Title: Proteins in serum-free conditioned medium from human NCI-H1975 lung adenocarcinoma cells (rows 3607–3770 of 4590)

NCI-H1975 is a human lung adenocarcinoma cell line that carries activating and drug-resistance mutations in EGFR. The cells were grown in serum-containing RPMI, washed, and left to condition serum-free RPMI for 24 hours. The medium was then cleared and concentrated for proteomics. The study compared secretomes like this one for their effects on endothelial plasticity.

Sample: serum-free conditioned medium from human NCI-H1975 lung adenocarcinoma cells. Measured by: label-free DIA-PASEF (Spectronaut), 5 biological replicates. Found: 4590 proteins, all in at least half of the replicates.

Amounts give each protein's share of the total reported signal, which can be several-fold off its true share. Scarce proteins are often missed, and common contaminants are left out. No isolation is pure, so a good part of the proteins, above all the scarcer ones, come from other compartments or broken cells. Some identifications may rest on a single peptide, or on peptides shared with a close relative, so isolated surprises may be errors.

- DNAJC10 – DnaJ homolog subfamily C member 10 — 14 ppm, usual location: endoplasmic reticulum
- PARD6B – Partitioning defective 6 homolog beta — 14 ppm, seen in 4 of 5, usual location: cytoplasm and cell membrane
- NACC1 – Nucleus accumbens-associated protein 1 — 14 ppm, usual location: nucleus and cytoplasm
- MTOR – Serine/threonine-protein kinase mTOR — 14 ppm, usual location: lysosome and endoplasmic reticulum
- RRP1B – Ribosomal RNA processing protein 1 homolog B — 14 ppm, usual location: nucleus and nucleolus
- ELP2 – Elongator complex protein 2 — 14 ppm, usual location: cytoplasm and nucleus
- GIT1 – ARF GTPase-activating protein GIT1 — 14 ppm, usual location: cytoplasm and synapse
- XRCC1 – DNA repair protein XRCC1 — 14 ppm, usual location: nucleus and chromosome
- NOL10 – Nucleolar protein 10 — 14 ppm, seen in 4 of 5, usual location: nucleus and nucleolus
- CLYBL – Citramalyl-CoA lyase, mitochondrial — 14 ppm, seen in 3 of 5, usual location: mitochondrion
- MSRA – Mitochondrial peptide methionine sulfoxide reductase — 14 ppm, usual location: mitochondrion and cytoplasm
- VSIR – V-type immunoglobulin domain-containing suppressor of T-cell activation — 14 ppm, usual location: cell membrane
- SEC24D – Protein transport protein Sec24D — 14 ppm, usual location: cytoplasmic vesicle and copii-coated vesicle membrane
- GIGYF2 – GRB10-interacting GYF protein 2 — 14 ppm
- DCUN1D5 – DCN1-like protein 5 — 14 ppm, seen in 4 of 5, usual location: nucleus and cytoplasm
- SNX18 – Sorting nexin-18 — 14 ppm, seen in 4 of 5, usual location: endomembrane system and endosome membrane
- SS18 – Protein SSXT — 13 ppm, seen in 4 of 5, usual location: nucleus
- YES1 – Tyrosine-protein kinase Yes — 13 ppm, usual location: cell membrane and cytoplasm
- NUP88 – Nuclear pore complex protein Nup88 — 13 ppm, usual location: nucleus and nuclear pore complex
- RCL1 – RNA 3'-terminal phosphate cyclase-like protein — 13 ppm, usual location: nucleus and nucleolus
- NSA2 – Ribosome biogenesis protein NSA2 homolog — 13 ppm, seen in 4 of 5, usual location: nucleus and nucleolus
- ABI3BP – Target of Nesh-SH3 — 13 ppm, seen in 3 of 5, usual location: secreted
- STAG2 – Cohesin subunit SA-2 — 13 ppm, seen in 4 of 5, usual location: nucleus and chromosome
- DDX41 – Probable ATP-dependent RNA helicase DDX41 — 13 ppm, usual location: nucleus and cytoplasm
- OTUD4 – OTU domain-containing protein 4 — 13 ppm, usual location: cytoplasm and nucleus
- EML1 – Echinoderm microtubule-associated protein-like 1 — 13 ppm, usual location: cytoplasm and perinuclear region
- HPD – 4-hydroxyphenylpyruvate dioxygenase — 13 ppm, seen in 4 of 5, usual location: cytoplasm and endoplasmic reticulum
- UPF3B – Regulator of nonsense transcripts 3B — 13 ppm, usual location: nucleus and cytoplasm
- CARS2 – Probable cysteine--tRNA ligase, mitochondrial — 13 ppm, seen in 4 of 5, usual location: mitochondrion
- RBM12B – RNA-binding protein 12B — 13 ppm, seen in 3 of 5
- OAS3 – 2'-5'-oligoadenylate synthase 3 — 13 ppm, usual location: cytoplasm and nucleus
- CEP85 – Centrosomal protein of 85 kDa — 13 ppm, usual location: cytoplasm and cytoskeleton
- STARD7 – StAR-related lipid transfer protein 7, mitochondrial — 13 ppm, seen in 3 of 5, usual location: mitochondrion
- ERI1 – 3'-5' exoribonuclease 1 — 13 ppm, usual location: cytoplasm and nucleus
- TLN2 – Talin-2 — 13 ppm, usual location: cytoplasm and cell junction
- FLNC – Filamin-C — 13 ppm, usual location: cytoplasm and membrane
- SLC31A1 – High affinity copper uptake protein 1 — 13 ppm, usual location: cell membrane and early endosome membrane
- UACA – Uveal autoantigen with coiled-coil domains and ankyrin repeats — 13 ppm, usual location: nucleus and cytoplasm
- RBBP6 – E3 ubiquitin-protein ligase RBBP6 — 13 ppm, usual location: nucleus and nucleolus
- EFL1 – Elongation factor-like GTPase 1 — 13 ppm, seen in 4 of 5
- LSM14A – Protein LSM14 homolog A — 13 ppm, usual location: cytoplasm and p-body
- CD14 – Monocyte differentiation antigen CD14 — 13 ppm, usual location: cell membrane and secreted
- KDM2A – Lysine-specific demethylase 2A — 13 ppm, seen in 4 of 5, usual location: nucleus and nucleoplasm
- ACAD9 – Complex I assembly factor ACAD9, mitochondrial — 13 ppm, seen in 4 of 5, usual location: mitochondrion
- METAP2 – Methionine aminopeptidase 2 — 13 ppm, usual location: cytoplasm
- ABCF3 – ATP-binding cassette sub-family F member 3 — 13 ppm
- GALNT5 – Polypeptide N-acetylgalactosaminyltransferase 5 — 13 ppm, seen in 3 of 5, usual location: Golgi
- STXBP1 – Syntaxin-binding protein 1 — 13 ppm, usual location: cytoplasm and cytosol
- AIF1L – Allograft inflammatory factor 1-like — 13 ppm, usual location: cytoplasm and cytoskeleton
- LYAR – Cell growth-regulating nucleolar protein — 13 ppm, usual location: nucleus and nucleolus
- FBP1 – Fructose-1,6-bisphosphatase 1 — 13 ppm
- FDX1 – Adrenodoxin, mitochondrial — 13 ppm, usual location: mitochondrion
- PIP4K2A – Phosphatidylinositol 5-phosphate 4-kinase type-2 alpha — 13 ppm, usual location: cell membrane and nucleus
- OIT3 – Oncoprotein-induced transcript 3 protein — 13 ppm, seen in 3 of 5, usual location: nucleus
- TMX1 – Thioredoxin-related transmembrane protein 1 — 13 ppm, usual location: endoplasmic reticulum and mitochondrion
- BPGM – Bisphosphoglycerate mutase — 13 ppm
- NDUFS4 – NADH dehydrogenase [ubiquinone] iron-sulfur protein 4, mitochondrial — 13 ppm, usual location: mitochondrion
- PHIP – PH-interacting protein — 13 ppm, usual location: nucleus
- CAMSAP3 – Calmodulin-regulated spectrin-associated protein 3 — 13 ppm, usual location: cytoplasm and cytoskeleton
- EHBP1L1 – EH domain-binding protein 1-like protein 1 — 13 ppm, usual location: endosome
- SPC24 – Kinetochore protein Spc24 — 13 ppm, usual location: nucleus and chromosome
- USP8 – Ubiquitin carboxyl-terminal hydrolase 8 — 13 ppm, usual location: cytoplasm and nucleus
- PNN – Pinin — 13 ppm, usual location: nucleus and cell junction
- ARAF – Serine/threonine-protein kinase A-Raf — 13 ppm
- DNAJB4 – DnaJ homolog subfamily B member 4 — 13 ppm, usual location: cytoplasm and cell membrane
- MKLN1 – Muskelin — 13 ppm, usual location: cytoplasm and cytosol
- ITFG1 – T-cell immunomodulatory protein — 13 ppm, usual location: secreted and membrane
- ATXN3 – Ataxin-3 — 13 ppm, usual location: nucleus and lysosome
- BRD3 – Bromodomain-containing protein 3 — 13 ppm, seen in 3 of 5, usual location: nucleus and chromosome
- BST2 – Bone marrow stromal antigen 2 — 13 ppm, usual location: Golgi and cell membrane
- OGFOD3 – 2-oxoglutarate and iron-dependent oxygenase domain-containing protein 3 — 13 ppm, usual location: membrane
- NFXL1 – NF-X1-type zinc finger protein NFXL1 — 13 ppm, usual location: membrane
- BET1 – BET1 homolog — 13 ppm, seen in 4 of 5, usual location: endoplasmic reticulum and Golgi
- AKAP12 – A-kinase anchor protein 12 — 13 ppm, usual location: cytoplasm and cell cortex
- ATF6 – Cyclic AMP-dependent transcription factor ATF-6 alpha — 13 ppm, usual location: endoplasmic reticulum and Golgi
- CCDC86 – Coiled-coil domain-containing protein 86 — 13 ppm, usual location: nucleus and chromosome
- SART3 – Spliceosome associated factor 3, U4/U6 recycling protein — 13 ppm, usual location: nucleus and nucleoplasm
- UBL7 – Ubiquitin-like protein 7 — 13 ppm
- NHP2 – H/ACA ribonucleoprotein complex subunit 2 — 13 ppm, usual location: nucleus and nucleolus
- COMMD3 – COMM domain-containing protein 3 — 13 ppm, seen in 3 of 5, usual location: cytoplasm and nucleus
- PMF1 – Polyamine-modulated factor 1 — 13 ppm, seen in 4 of 5, usual location: nucleus and chromosome
- UBE3A – Ubiquitin-protein ligase E3A — 13 ppm, usual location: cytoplasm and nucleus
- LARS2 – Leucine--tRNA ligase, mitochondrial — 13 ppm, usual location: mitochondrion
- LRRC40 – Leucine-rich repeat-containing protein 40 — 13 ppm
- KIF14 – Kinesin-like protein KIF14 — 13 ppm, usual location: nucleus and cytoplasm
- SLAIN2 – SLAIN motif-containing protein 2 — 13 ppm, usual location: cytoplasm and cytoskeleton
- MAP3K20 – Mitogen-activated protein kinase kinase kinase 20 — 13 ppm, usual location: cytoplasm and nucleus
- CORO7 – Coronin-7 — 13 ppm, usual location: Golgi and cytoplasmic vesicle
- SLU7 – Pre-mRNA-splicing factor SLU7 — 13 ppm, usual location: nucleus and cytoplasm
- UTP14C – U3 small nucleolar RNA-associated protein 14 homolog C — 13 ppm, seen in 3 of 5, usual location: nucleus and nucleolus
- EPHX1 – Epoxide hydrolase 1 — 13 ppm, seen in 4 of 5, usual location: microsome membrane and endoplasmic reticulum
- ASCC2 – Activating signal cointegrator 1 complex subunit 2 — 13 ppm, seen in 4 of 5, usual location: nucleus
- UTP15 – U3 small nucleolar RNA-associated protein 15 homolog — 13 ppm, usual location: nucleus and nucleolus
- SMN1 – Survival motor neuron protein — 13 ppm, usual location: nucleus and gem
- TOP2B – DNA topoisomerase 2-beta — 13 ppm, usual location: nucleus and nucleolus
- SLITRK6 – SLIT and NTRK-like protein 6 — 12 ppm, usual location: cell membrane
- SUCLA2 – Succinate--CoA ligase [ADP-forming] subunit beta, mitochondrial — 12 ppm, seen in 4 of 5, usual location: mitochondrion
- MOB3A – MOB kinase activator 3A — 12 ppm, seen in 3 of 5
- ABLIM1 – Actin-binding LIM protein 1 — 12 ppm, usual location: cytoplasm and cytoskeleton
- PPFIA1 – Liprin-alpha-1 — 12 ppm, usual location: cytoplasm and cell cortex
- PGLYRP2 – N-acetylmuramoyl-L-alanine amidase — 12 ppm, seen in 4 of 5, usual location: secreted and membrane
- UBE4A – Ubiquitin conjugation factor E4 A — 12 ppm, usual location: cytoplasm
- SARS2 – Serine--tRNA ligase, mitochondrial — 12 ppm, usual location: mitochondrion
- EGLN1 – Egl nine homolog 1 — 12 ppm, usual location: cytoplasm and nucleus
- THOC6 – THO complex subunit 6 — 12 ppm, usual location: nucleus
- CUL4A – Cullin-4A — 12 ppm
- ITSN1 – Intersectin-1 — 12 ppm, usual location: endomembrane system and synapse
- TAF10 – Transcription initiation factor TFIID subunit 10 — 12 ppm, usual location: nucleus
- EHMT1 – Histone-lysine N-methyltransferase EHMT1 — 12 ppm, usual location: nucleus and chromosome
- ARHGEF16 – Rho guanine nucleotide exchange factor 16 — 12 ppm, usual location: cytoplasm
- MRPL4 – Large ribosomal subunit protein uL4m — 12 ppm, seen in 4 of 5, usual location: mitochondrion
- TCEAL4 – Transcription elongation factor A protein-like 4 — 12 ppm, usual location: nucleus
- FAM177A1 – Protein FAM177A1 — 12 ppm
- IQGAP3 – Ras GTPase-activating-like protein IQGAP3 — 12 ppm
- AVEN – Cell death regulator Aven — 12 ppm, seen in 4 of 5, usual location: endomembrane system
- DOCK10 – Dedicator of cytokinesis protein 10 — 12 ppm, usual location: nucleus and cytoplasm
- SLBP – Histone RNA hairpin-binding protein — 12 ppm, seen in 4 of 5, usual location: cytoplasm and nucleus
- PIP4K2C – Phosphatidylinositol 5-phosphate 4-kinase type-2 gamma — 12 ppm, usual location: endoplasmic reticulum and cytoplasm
- HDHD3 – Haloacid dehalogenase-like hydrolase domain-containing protein 3 — 12 ppm, seen in 4 of 5
- IL27RA – Interleukin-27 receptor subunit alpha — 12 ppm, seen in 4 of 5, usual location: membrane
- OSBPL3 – Oxysterol-binding protein-related protein 3 — 12 ppm, usual location: endoplasmic reticulum and cytoplasm
- CMC4 – Cx9C motif-containing protein 4 — 12 ppm, usual location: mitochondrion
- TBCE – Tubulin-specific chaperone E — 12 ppm, seen in 4 of 5, usual location: cytoplasm and cytoskeleton
- CYB5R2 – NADH-cytochrome b5 reductase 2 — 12 ppm
- LETM1 – Mitochondrial proton/calcium exchanger protein — 12 ppm, usual location: mitochondrion
- AMZ2 – Archaemetzincin-2 — 12 ppm
- CDC26 – Anaphase-promoting complex subunit CDC26 — 12 ppm, seen in 4 of 5, usual location: nucleus
- MTHFS – 5-formyltetrahydrofolate cyclo-ligase — 12 ppm, seen in 3 of 5, usual location: cytoplasm
- MUC1 – Mucin-1 — 12 ppm, usual location: apical cell membrane and secreted
- RAMAC – RNA guanine-N7 methyltransferase activating subunit — 12 ppm, seen in 4 of 5, usual location: nucleus
- SEC24B – Protein transport protein Sec24B — 12 ppm, usual location: cytoplasmic vesicle and copii-coated vesicle membrane
- KIF1B – Kinesin-like protein KIF1B — 12 ppm, seen in 4 of 5, usual location: cytoplasm and cytoskeleton
- U2SURP – U2 snRNP-associated SURP motif-containing protein — 12 ppm, usual location: nucleus
- SOWAHC – Ankyrin repeat domain-containing protein SOWAHC — 12 ppm
- GCC2 – GRIP and coiled-coil domain-containing protein 2 — 12 ppm, usual location: cytoplasm and Golgi
- HECTD1 – E3 ubiquitin-protein ligase HECTD1 — 12 ppm
- DEF6 – Differentially expressed in FDCP 6 homolog — 12 ppm, usual location: cytoplasm and cell membrane
- CEP41 – Centrosomal protein of 41 kDa — 12 ppm, usual location: cytoplasm and cytoskeleton
- SCLY – Selenocysteine lyase — 12 ppm, usual location: cytoplasm and cytosol
- DDX10 – Probable ATP-dependent RNA helicase DDX10 — 12 ppm, usual location: cytoplasm and nucleus
- DHX8 – ATP-dependent RNA helicase DHX8 — 12 ppm, seen in 4 of 5, usual location: nucleus
- EDN1 – Endothelin-1 — 12 ppm, usual location: secreted
- MMP2 – 72 kDa type IV collagenase — 12 ppm, seen in 4 of 5, usual location: secreted and extracellular space
- EPB41 – Protein 4.1 — 12 ppm, usual location: cytoplasm and cytoskeleton
- BCL9L – B-cell CLL/lymphoma 9-like protein — 12 ppm, usual location: nucleus
- YJU2 – Splicing factor YJU2 — 12 ppm, usual location: nucleus
- PCYT2 – Ethanolamine-phosphate cytidylyltransferase — 12 ppm
- INCENP – Inner centromere protein — 12 ppm, seen in 4 of 5, usual location: nucleus and chromosome
- NHLRC3 – NHL repeat-containing protein 3 — 12 ppm, usual location: secreted
- STAT2 – Signal transducer and activator of transcription 2 — 12 ppm, seen in 3 of 5, usual location: cytoplasm and nucleus
- FAM234A – Protein FAM234A — 12 ppm, seen in 4 of 5, usual location: membrane
- LARP7 – La-related protein 7 — 12 ppm, usual location: nucleus and nucleoplasm
- STOML2 – Stomatin-like protein 2, mitochondrial — 12 ppm, usual location: cell membrane and mitochondrion
- TMEM30A – Cell cycle control protein 50A — 12 ppm, usual location: membrane and cell membrane
- JUND – Transcription factor JunD — 12 ppm, usual location: nucleus
- CIT – Citron Rho-interacting kinase — 12 ppm, usual location: cytoplasm
- ZCRB1 – Zinc finger CCHC-type and RNA-binding motif-containing protein 1 — 12 ppm, seen in 4 of 5, usual location: nucleus and nucleoplasm
- VPS36 – Vacuolar protein-sorting-associated protein 36 — 12 ppm, seen in 4 of 5, usual location: cytoplasm and endosome
- ZC3H11A – Zinc finger CCCH domain-containing protein 11A — 12 ppm, usual location: nucleus
- CERT1 – Ceramide transfer protein — 12 ppm, usual location: cytoplasm and Golgi
- TSPYL1 – Testis-specific Y-encoded-like protein 1 — 12 ppm, seen in 4 of 5, usual location: nucleus and nucleolus
- EXOC6B – Exocyst complex component 6B — 12 ppm, seen in 3 of 5
- SGO2 – Shugoshin 2 — 12 ppm, seen in 4 of 5, usual location: nucleus and chromosome
- ZNF830 – Zinc finger protein 830 — 12 ppm, seen in 4 of 5, usual location: nucleus and chromosome